== IDH2, Isocitrate dehydrogenase in Chlorocebus sabaeus ==

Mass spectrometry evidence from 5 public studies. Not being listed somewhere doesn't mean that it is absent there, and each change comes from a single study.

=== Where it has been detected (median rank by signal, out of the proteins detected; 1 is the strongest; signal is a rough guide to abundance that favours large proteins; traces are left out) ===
- Vero E6 cells (Chlorocebus sabaeus with Severe acute respiratory syndrome coronavirus 2) [rank 470 of 4300 (4 studies, 240 to 1700)]
- COS-7 cells [rank 700 of 7900 (1 study)]
- Vero E6 cells [rank 1000 of 5100 (2 studies, 480 to 1600)]